Methionine synthase (MTR) in Chlorocebus sabaeus

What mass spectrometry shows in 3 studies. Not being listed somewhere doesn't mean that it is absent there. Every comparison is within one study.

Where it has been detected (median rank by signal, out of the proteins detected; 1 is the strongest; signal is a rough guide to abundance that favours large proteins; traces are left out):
Vero E6 cells (Chlorocebus sabaeus with Severe acute respiratory syndrome coronavirus 2) — no. 2300 of 5200 (2 studies, 1100 to 3400)
Vero E6 cells — no. 2300 of 5100 (2 studies, 1300 to 3300)
COS-7 cells — no. 4600 of 7900 (1 study)